Title: Drosophila melanogaster ubl, Ubiquitin-like protein 5 [Q9V998]

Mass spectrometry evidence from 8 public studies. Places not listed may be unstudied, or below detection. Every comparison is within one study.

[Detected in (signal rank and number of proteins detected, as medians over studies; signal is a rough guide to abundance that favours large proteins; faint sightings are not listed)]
- larva — #1500 of 5000 (1 study)
- whole body — #1700 of 4900 (2 studies, 1400 to 2000)
- head — #1800 of 5500 (2 studies, 1500 to 2100)
- preblastoderm embryo extract — #1500 of 2500 (1 study)
- testis — #3900 of 5700 (1 study)
- prepupa — #4500 of 6900 (1 study)

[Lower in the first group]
- dissected guts of adult male Drosophila melanogaster | P. entomophila infection (6 h) vs uninfected | 1.8x (n=5)
- dissected guts of adult male Drosophila melanogaster | P. entomophila infection (16 h) vs uninfected | 1.8x (n=5)
- dissected guts of adult female Drosophila melanogaster | P. entomophila infection (16 h) vs uninfected | 2x (n=5)
- Drosophila S2R+ cells | Fl(2)d knockdown vs lacZ control knockdown | 2x (n=4)